Homo sapiens TTC9B – Tetratricopeptide repeat protein 9B

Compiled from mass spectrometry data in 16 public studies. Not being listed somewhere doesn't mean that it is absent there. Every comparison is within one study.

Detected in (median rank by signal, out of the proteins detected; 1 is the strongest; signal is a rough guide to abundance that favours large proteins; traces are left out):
* iPSC-derived dopaminergic neurons: #1900 of 8800 (1 study)
* entorhinal cortex: #2100 of 4800 (1 study)
* CA1 region of hippocampus: #2500 of 5300 (1 study)
* hippocampus: #2600 of 4700 (2 studies)
* cortical organoids: #3100 of 6100 (1 study)
* cerebral cortex: #3000 of 5500 (2 studies, 2200 to 3800)
* temporal cortex: #3100 of 5300 (1 study)
* cerebral organoids: #4400 of 7800 (1 study)
* prefrontal cortex: #4800 of 8500 (1 study)
* iPSC-derived neurons: #4500 of 7600 (2 studies, 4100 to 4900)

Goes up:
* 10-week cortical organoids differentiated from human induced pluripotent stem cells vs human induced pluripotent stem cells (UCLiOO017-A-1 line) | cortical organoids (IDMA medium) vs undifferentiated iPSCs | quantified only in IDMA organoid (n=3)
* 10-week cortical organoids differentiated from human induced pluripotent stem cells vs human induced pluripotent stem cells (UCLiOO017-A-1 line) | cortical organoids (BrainPhys medium) vs undifferentiated iPSCs | quantified only in BrainPhys organoid (n=3)
* human iPSC-derived cells carrying doxycycline-inducible NGN2, cultured feeder-free | day 7 of neuronal induction vs undifferentiated iPSCs | quantified only in Day 7 neurons (n=3)
* human iPSC-derived cells carrying doxycycline-inducible NGN2, cultured feeder-free | day 14 of neuronal induction vs undifferentiated iPSCs | quantified only in Day 14 neurons (n=3)
* human KOLF2.1J iPSCs differentiated into neurons in culture | day 7 of neuronal differentiation vs undifferentiated iPSCs | 2.6× (n=5)
* human KOLF2.1J iPSCs differentiated into neurons in culture | day 10 of neuronal differentiation vs undifferentiated iPSCs | 5.1× (n=5)
* human KOLF2.1J iPSCs differentiated into neurons in culture | day 14 of neuronal differentiation vs undifferentiated iPSCs | 4.8× (n=5)
* human KOLF2.1J iPSCs differentiated into neurons in culture | day 21 of neuronal differentiation vs undifferentiated iPSCs | 5.1× (n=5)
* human KOLF2.1J iPSCs differentiated into neurons in culture | day 28 of neuronal differentiation vs undifferentiated iPSCs | 5.8× (n=5)
* human SH-SY5Y neuroblastoma cells | differentiated vs undifferentiated, wild type | quantified only in Diff WT (n=3)
* intact dorsal forebrain-enriched telencephalic organoids grown from human H9 embryonic stem cells | day 60 vs day 40 | 1.7× (n=3)
* intact dorsal forebrain-enriched telencephalic organoids grown from human H9 embryonic stem cells | day 90 vs day 60 | 1.5× (n=3)

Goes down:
* human KOLF2.1J iPSCs differentiated into neurons in culture | day 3 of neuronal differentiation vs undifferentiated iPSCs | 4× (n=5)
* human NB1 neuroblastoma cells | ALKAL2 with lorlatinib vs ALKAL2 alone, 24 h | 1.4× (n=2)